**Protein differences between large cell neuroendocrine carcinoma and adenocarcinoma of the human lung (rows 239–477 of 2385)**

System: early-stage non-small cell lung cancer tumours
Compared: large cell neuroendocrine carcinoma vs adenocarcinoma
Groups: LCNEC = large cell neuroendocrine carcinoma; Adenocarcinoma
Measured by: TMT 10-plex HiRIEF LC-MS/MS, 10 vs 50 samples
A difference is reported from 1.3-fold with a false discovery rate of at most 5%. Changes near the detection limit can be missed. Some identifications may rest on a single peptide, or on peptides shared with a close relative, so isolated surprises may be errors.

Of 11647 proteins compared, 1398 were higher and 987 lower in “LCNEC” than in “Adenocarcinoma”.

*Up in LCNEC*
CENPU Centromere protein U [Q71F23] — 2.6x
MCM3 minichromosome maintenance complex component 3 [ENSP00000229854.5] — 2.6x
AP1S2 adaptor related protein complex 1 sigma 2 subunit [ENSP00000369645.1] — 2.6x
ATAD5 ATPase family AAA domain-containing protein 5 [Q96QE3] — 2.6x
FANCE Fanconi anemia group E protein [Q9HB96] — 2.6x
SLFN13 Schlafen family member 13 [Q68D06] — 2.6x
SKA3 Spindle and kinetochore-associated protein 3 [Q8IX90] — 2.6x
CHD7 Chromodomain-helicase-DNA-binding protein 7 [Q9P2D1] — 2.6x
MCM7 DNA replication licensing factor MCM7 [P33993] — 2.6x
CDCA2 Cell division cycle-associated protein 2 [Q69YH5] — 2.6x
PRIM2 DNA primase large subunit [P49643] — 2.6x
ACYP1 Acylphosphatase-1 [P07311] — 2.6x
MCM4 DNA replication licensing factor MCM4 [P33991] — 2.6x
POLA1 DNA polymerase alpha catalytic subunit [P09884] — 2.6x
TP53 Cellular tumor antigen p53 [P04637] — 2.5x
NUF2 Kinetochore protein Nuf2 [Q9BZD4] — 2.5x
CHEK1 Serine/threonine-protein kinase Chk1 [O14757] — 2.5x
SOGA3 SOGA family member 3 [ENSP00000435559.1] — 2.5x
KIF4A Chromosome-associated kinesin KIF4A [O95239] — 2.5x
UCHL1 Ubiquitin carboxyl-terminal hydrolase isozyme L1 [P09936] — 2.5x
NCAPD3 Condensin-2 complex subunit D3 [P42695] — 2.5x
TYMS Thymidylate synthase [P04818] — 2.5x
MYBL2 Myb-related protein B [P10244] — 2.5x
TOP2A DNA topoisomerase 2-alpha [P11388] — 2.5x
FOXM1 Forkhead box protein M1 [Q08050] — 2.5x
MACROD2 ADP-ribose glycohydrolase MACROD2 [A1Z1Q3] — 2.5x
CCNE2 cyclin E2 [ENSP00000379437.3] — 2.5x
WDR76 WD repeat domain 76 [ENSP00000370645.2] — 2.5x
CHAF1B Chromatin assembly factor 1 subunit B [Q13112] — 2.5x
PIMREG Protein PIMREG [Q9BSJ6] — 2.5x
TTK Dual specificity protein kinase TTK [P33981] — 2.5x
GCH1 GTP cyclohydrolase 1 [P30793] — 2.5x
ARHGAP11A Rho GTPase-activating protein 11A [Q6P4F7] — 2.5x
SAAL1 Protein SAAL1 [Q96ER3] — 2.5x
LIG1 DNA ligase 1 [P18858] — 2.5x
KIF20A Kinesin-like protein KIF20A [O95235] — 2.5x
STX1A Syntaxin-1A [Q16623] — 2.5x
CDCA5 Sororin [Q96FF9] — 2.4x
NPTXR Neuronal pentraxin receptor [O95502] — 2.4x
ZNF391 Zinc finger protein 391 [Q9UJN7] — 2.4x
NCAPG Condensin complex subunit 3 [Q9BPX3] — 2.4x
DLGAP5 Disks large-associated protein 5 [Q15398] — 2.4x
LRP4 Low-density lipoprotein receptor-related protein 4 [O75096] — 2.4x
OIP5 Protein Mis18-beta [O43482] — 2.4x
ZBTB18 Zinc finger and BTB domain-containing protein 18 [Q99592] — 2.4x
GDAP1 Ganglioside-induced differentiation-associated protein 1 [Q8TB36] — 2.4x
ESPL1 Separin [Q14674] — 2.4x
TRIM28 tripartite motif containing 28 [ENSP00000471303.1] — 2.4x
KIF22 Kinesin-like protein KIF22 [Q14807] — 2.4x
RBM38 RNA-binding protein 38 [Q9H0Z9] — 2.4x
E2F6 Transcription factor E2F6 [O75461] — 2.4x
HELLS Lymphoid-specific helicase [Q9NRZ9] — 2.4x
RMI1 RecQ-mediated genome instability protein 1 [Q9H9A7] — 2.4x
ALKBH2 DNA oxidative demethylase ALKBH2 [Q6NS38] — 2.4x
ATAD2 ATPase family AAA domain-containing protein 2 [Q6PL18] — 2.4x
NDC80 Kinetochore protein NDC80 homolog [O14777] — 2.4x
PCYT1B Choline-phosphate cytidylyltransferase B [Q9Y5K3] — 2.4x
SAPCD2 Suppressor APC domain-containing protein 2 [Q86UD0] — 2.4x
CKAP2L Cytoskeleton-associated protein 2-like [Q8IYA6] — 2.4x
SAAL1 serum amyloid A like 1 [ENSP00000300013.4] — 2.4x
TXNDC16 Thioredoxin domain-containing protein 16 [Q9P2K2] — 2.4x
MSH2 DNA mismatch repair protein Msh2 [P43246] — 2.4x
CKB Creatine kinase B-type [P12277] — 2.3x
KIF2C Kinesin-like protein KIF2C [Q99661] — 2.3x
CA8 Carbonic anhydrase-related protein [P35219] — 2.3x
CHAF1A Chromatin assembly factor 1 subunit A [Q13111] — 2.3x
SMC2 Structural maintenance of chromosomes protein 2 [O95347] — 2.3x
ENTPD2 Ectonucleoside triphosphate diphosphohydrolase 2 [Q9Y5L3] — 2.3x
KMT5C Histone-lysine N-methyltransferase KMT5C [Q86Y97] — 2.3x
MCM5 DNA replication licensing factor MCM5 [P33992] — 2.3x
GNAZ Guanine nucleotide-binding protein G(z) subunit alpha [P19086] — 2.3x
CCDC14 coiled-coil domain containing 14 [ENSP00000386866.4] — 2.3x
KCTD1 potassium channel tetramerization domain containing 1 [ENSP00000463041.2] — 2.3x
NCAPH non-SMC condensin I complex subunit H [ENSP00000407308.1] — 2.3x
CHGB Secretogranin-1 [P05060] — 2.3x
HJURP Holliday junction recognition protein [Q8NCD3] — 2.3x
GTSE1 G2 and S phase-expressed protein 1 [Q9NYZ3] — 2.3x
MSANTD7 Myb/SANT-like DNA-binding domain-containing protein 7 [A0A1W2PQ72] — 2.3x
MKI67 Proliferation marker protein Ki-67 [P46013] — 2.3x
BEND5 BEN domain-containing protein 5 [Q7L4P6] — 2.3x
MTA1 Metastasis-associated protein MTA1 [Q13330] — 2.3x
GINS2 DNA replication complex GINS protein PSF2 [Q9Y248] — 2.3x
CDC25C M-phase inducer phosphatase 3 [P30307] — 2.3x
DBF4 Protein DBF4 homolog A [Q9UBU7] — 2.3x
NCAPG2 Condensin-2 complex subunit G2 [Q86XI2] — 2.3x
TEX30 Testis-expressed protein 30 [Q5JUR7] — 2.3x
SSX2IP SSX family member 2 interacting protein [ENSP00000474925.1] — 2.3x
CENPL Centromere protein L [Q8N0S6] — 2.3x
ENSP00000405181.1 — 2.3x
SMARCC1 SWI/SNF complex subunit SMARCC1 [Q92922] — 2.3x
NSD2 Histone-lysine N-methyltransferase NSD2 [O96028] — 2.3x
RNF168 E3 ubiquitin-protein ligase RNF168 [Q8IYW5] — 2.2x
RBP1 Retinol-binding protein 1 [P09455] — 2.2x
ZNF292 Zinc finger protein 292 [O60281] — 2.2x
POLE DNA polymerase epsilon catalytic subunit A [Q07864] — 2.2x
GINS4 DNA replication complex GINS protein SLD5 [Q9BRT9] — 2.2x
NCAPD2 Condensin complex subunit 1 [Q15021] — 2.2x
SLC36A4 Neutral amino acid uniporter 4 [Q6YBV0] — 2.2x
DEPDC1 DEP domain-containing protein 1A [Q5TB30] — 2.2x
RAD54B DNA repair and recombination protein RAD54B [Q9Y620] — 2.2x
FSD1L FSD1-like protein [Q9BXM9] — 2.2x
POLE2 DNA polymerase epsilon subunit 2 [P56282] — 2.2x
HOXB7 Homeobox protein Hox-B7 [P09629] — 2.2x
SGO2 Shugoshin 2 [Q562F6] — 2.2x
DLX5 distal-less homeobox 5 [ENSP00000222598.4] — 2.2x
MEX3A RNA-binding protein MEX3A [A1L020] — 2.2x
STMN3 Stathmin-3 [Q9NZ72] — 2.2x
SYT1 Synaptotagmin-1 [P21579] — 2.2x
BRCA1 Breast cancer type 1 susceptibility protein [P38398] — 2.2x
STMN1 Stathmin [P16949] — 2.2x
MELK Maternal embryonic leucine zipper kinase [Q14680] — 2.2x
POLA2 DNA polymerase alpha subunit B [Q14181] — 2.2x
FANCI Fanconi anemia group I protein [Q9NVI1] — 2.2x
JADE3 Protein Jade-3 [Q92613] — 2.2x
UBE2T ubiquitin conjugating enzyme E2 T [ENSP00000356243.4] — 2.2x
HAT1 Histone acetyltransferase type B catalytic subunit [O14929] — 2.2x
SMARCD1 SWI/SNF-related matrix-associated actin-dependent regulator of chromatin subfamily D member 1 [Q96GM5] — 2.2x
CDON Cell adhesion molecule-related/down-regulated by oncogenes [Q4KMG0] — 2.2x
BARD1 BRCA1-associated RING domain protein 1 [Q99728] — 2.2x
RCC2 Protein RCC2 [Q9P258] — 2.2x

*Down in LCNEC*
MGST1 Microsomal glutathione S-transferase 1 [P10620] — 1.7x
TMEM63A Mechanosensitive cation channel TMEM63A [O94886] — 1.7x
SELENBP1 Methanethiol oxidase [Q13228] — 1.7x
TRPM4 Transient receptor potential cation channel subfamily M member 4 [Q8TD43] — 1.7x
ATP13A4 [ENSP00000376238.3] — 1.7x
RAB25 Ras-related protein Rab-25 [P57735] — 1.7x
CRABP2 Cellular retinoic acid-binding protein 2 [P29373] — 1.7x
CAPN8 Calpain-8 [A6NHC0] — 1.7x
TFPI Tissue factor pathway inhibitor [P10646] — 1.7x
PALM3 Paralemmin-3 [A6NDB9] — 1.7x
TLR3 Toll-like receptor 3 [O15455] — 1.7x
LY75-CD302 LY75-CD302 readthrough [ENSP00000423463.1] — 1.7x
FLNB Filamin-B [O75369] — 1.7x
MVP Major vault protein [Q14764] — 1.7x
TRIM2 Tripartite motif-containing protein 2 [Q9C040] — 1.7x
SPR Sepiapterin reductase [P35270] — 1.7x
TMC4 transmembrane channel like 4 [ENSP00000479458.1] — 1.7x
NAALADL2 Inactive N-acetylated-alpha-linked acidic dipeptidase-like protein 2 [Q58DX5] — 1.7x
CXCL17 C-X-C motif chemokine 17 [Q6UXB2] — 1.7x
FMN1 Formin-1 [Q68DA7] — 1.7x
ALDH1L1 Cytosolic 10-formyltetrahydrofolate dehydrogenase [O75891] — 1.7x
SLC12A8 Solute carrier family 12 member 8 [A0AV02] — 1.7x
INAVA Innate immunity activator protein [Q3KP66] — 1.7x
MET Hepatocyte growth factor receptor [P08581] — 1.7x
MYOF Myoferlin [Q9NZM1] — 1.7x
HIBADH 3-hydroxyisobutyrate dehydrogenase, mitochondrial [P31937] — 1.7x
ST3GAL5 Lactosylceramide alpha-2,3-sialyltransferase [Q9UNP4] — 1.7x
HS6ST2 Heparan-sulfate 6-O-sulfotransferase 2 [Q96MM7] — 1.7x
CD1C CD1c molecule [ENSP00000408755.1] — 1.7x
ANXA3 Annexin A3 [P12429] — 1.7x
SORCS2 VPS10 domain-containing receptor SorCS2 [Q96PQ0] — 1.7x
S100A11 Protein S100-A11 [P31949] — 1.7x
GALNT5 Polypeptide N-acetylgalactosaminyltransferase 5 [Q7Z7M9] — 1.7x
ALDH2 Aldehyde dehydrogenase, mitochondrial [P05091] — 1.7x
EPS8L2 Epidermal growth factor receptor kinase substrate 8-like protein 2 [Q9H6S3] — 1.7x
LPIN2 Phosphatidate phosphatase LPIN2 [Q92539] — 1.7x
HNMT Histamine N-methyltransferase [P50135] — 1.7x
EPHA2 Ephrin type-A receptor 2 [P29317] — 1.7x
EPHX2 Bifunctional epoxide hydrolase 2 [P34913] — 1.7x
MAOA Amine oxidase [flavin-containing] A [P21397] — 1.7x
OLR1 oxidized low density lipoprotein receptor 1 [ENSP00000442389.1] — 1.7x
AMY1B Alpha-amylase 1B [P0DTE7] — 1.7x
SNCG Gamma-synuclein [O76070] — 1.7x
IL1R1 Interleukin-1 receptor type 1 [P14778] — 1.7x
IRAK2 Interleukin-1 receptor-associated kinase-like 2 [O43187] — 1.7x
ACSM4 Acyl-coenzyme A synthetase ACSM4, mitochondrial [P0C7M7] — 1.7x
TMEM159 transmembrane protein 159 [ENSP00000461828.1] — 1.7x
TMEM92 Transmembrane protein 92 [Q6UXU6] — 1.7x
SLC39A4 solute carrier family 39 member 4 [ENSP00000494311.1] — 1.7x
LAMC2 Laminin subunit gamma-2 [Q13753] — 1.7x
FAM83E Protein FAM83E [Q2M2I3] — 1.7x
TREM1 Triggering receptor expressed on myeloid cells 1 [Q9NP99] — 1.7x
GPRC5A Retinoic acid-induced protein 3 [Q8NFJ5] — 1.7x
APCS Serum amyloid P-component [P02743] — 1.7x
ZNF750 Zinc finger protein 750 [Q32MQ0] — 1.7x
FBP1 Fructose-1,6-bisphosphatase 1 [P09467] — 1.7x
SMPDL3B Acid sphingomyelinase-like phosphodiesterase 3b [Q92485] — 1.7x
PTK6 Protein-tyrosine kinase 6 [Q13882] — 1.7x
MAGIX PDZ domain-containing protein MAGIX [Q9H6Y5] — 1.7x
ACAD8 Isobutyryl-CoA dehydrogenase, mitochondrial [Q9UKU7] — 1.7x
PTGES Prostaglandin E synthase [O14684] — 1.7x
FOLR1 Folate receptor alpha [P15328] — 1.7x
FBXO2 F-box protein 2 [ENSP00000493057.1] — 1.7x
CGN Cingulin [Q9P2M7] — 1.7x
ERBB2 Receptor tyrosine-protein kinase erbB-2 [P04626] — 1.7x
ENDOD1 Endonuclease domain-containing 1 protein [O94919] — 1.6x
SPTAN1 spectrin alpha, non-erythrocytic 1 [ENSP00000487444.1] — 1.6x
FBP2 Fructose-1,6-bisphosphatase isozyme 2 [O00757] — 1.6x
DMGDH Dimethylglycine dehydrogenase, mitochondrial [Q9UI17] — 1.6x
EPN3 Epsin-3 [Q9H201] — 1.6x
CRAT Carnitine O-acetyltransferase [P43155] — 1.6x
TMEM243 Transmembrane protein 243 [Q9BU79] — 1.6x
ENSP00000490530.1 — 1.6x
GALE UDP-glucose 4-epimerase [Q14376] — 1.6x
SCN7A sodium voltage-gated channel alpha subunit 7 [ENSP00000386796.1] — 1.6x
TTC39A tetratricopeptide repeat domain 39A [ENSP00000262675.7] — 1.6x
GALM Galactose mutarotase [Q96C23] — 1.6x
OPHN1 Oligophrenin-1 [O60890] — 1.6x
CDS1 Phosphatidate cytidylyltransferase 1 [Q92903] — 1.6x
LGALS3BP Galectin-3-binding protein [Q08380] — 1.6x
EPHA3 EPH receptor A3 [ENSP00000419190.1] — 1.6x
CXCL12 Stromal cell-derived factor 1 [P48061] — 1.6x
TPM4 tropomyosin 4 [ENSP00000345230.5] — 1.6x
GPD1L Glycerol-3-phosphate dehydrogenase 1-like protein [Q8N335] — 1.6x
IL1RN Interleukin-1 receptor antagonist protein [P18510] — 1.6x
SIRT3 NAD-dependent protein deacetylase sirtuin-3, mitochondrial [Q9NTG7] — 1.6x
KCNN4 potassium calcium-activated channel subfamily N member 4 [ENSP00000262888.3] — 1.6x
HCAR3 Hydroxycarboxylic acid receptor 3 [P49019] — 1.6x
ANXA2 Annexin A2 [P07355] — 1.6x
RAB38 Ras-related protein Rab-38 [P57729] — 1.6x
REEP6 Receptor expression-enhancing protein 6 [Q96HR9] — 1.6x
ENPP3 Ectonucleotide pyrophosphatase/phosphodiesterase family member 3 [O14638] — 1.6x
CASP10 Caspase-10 [Q92851] — 1.6x
SLC16A5 solute carrier family 16 member 5 [ENSP00000463363.1] — 1.6x
RAB27A Ras-related protein Rab-27A [P51159] — 1.6x
PARP4 Protein mono-ADP-ribosyltransferase PARP4 [Q9UKK3] — 1.6x
ANXA4 Annexin A4 [P09525] — 1.6x
SLC35A2 UDP-galactose translocator [P78381] — 1.6x
ANK3 Ankyrin-3 [Q12955] — 1.6x
ROBO2 Roundabout homolog 2 [Q9HCK4] — 1.6x
CD55 Complement decay-accelerating factor [P08174] — 1.6x
MPZL2 Myelin protein zero-like protein 2 [O60487] — 1.6x
EPDR1 Mammalian ependymin-related protein 1 [Q9UM22] — 1.6x
CLDN23 Claudin-23 [Q96B33] — 1.6x
NIPAL2 NIPA-like protein 2 [Q9H841] — 1.6x
SLC41A2 Solute carrier family 41 member 2 [Q96JW4] — 1.6x
ALS2CL ALS2 C-terminal-like protein [Q60I27] — 1.6x
ADAMTS16 A disintegrin and metalloproteinase with thrombospondin motifs 16 [Q8TE57] — 1.6x
CTSO Cathepsin O [P43234] — 1.6x
OCLN Occludin [Q16625] — 1.6x
SERPINB1 Leukocyte elastase inhibitor [P30740] — 1.6x
STEAP2 Metalloreductase STEAP2 [Q8NFT2] — 1.6x
TGOLN2 Trans-Golgi network integral membrane protein 2 [O43493] — 1.6x
IL4R Interleukin-4 receptor subunit alpha [P24394] — 1.6x
PCDH7 Protocadherin-7 [O60245] — 1.6x
SPON1 Spondin-1 [Q9HCB6] — 1.6x
HMGN4 High mobility group nucleosome-binding domain-containing protein 4 [O00479] — 1.6x
GALNT12 Polypeptide N-acetylgalactosaminyltransferase 12 [Q8IXK2] — 1.6x
CRYZ Quinone oxidoreductase [Q08257] — 1.6x